Trypanosoma cruzi C4B63_2g692 Proteasome subunit beta

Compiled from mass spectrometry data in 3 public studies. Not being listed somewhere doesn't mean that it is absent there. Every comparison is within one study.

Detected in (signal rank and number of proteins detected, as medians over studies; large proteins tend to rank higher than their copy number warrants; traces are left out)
* cultured cells (Trypanosoma cruzi with Rattus norvegicus) | no. 640 of 3100 (1 study)
* cultured cells | no. 760 of 3200 (1 study)
* trypomastigotes | no. 660 of 2300 (1 study)

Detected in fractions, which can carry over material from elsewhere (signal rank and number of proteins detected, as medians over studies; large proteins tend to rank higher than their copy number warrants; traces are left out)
* cultured cells, soluble fraction | no. 500 of 2000 (1 study)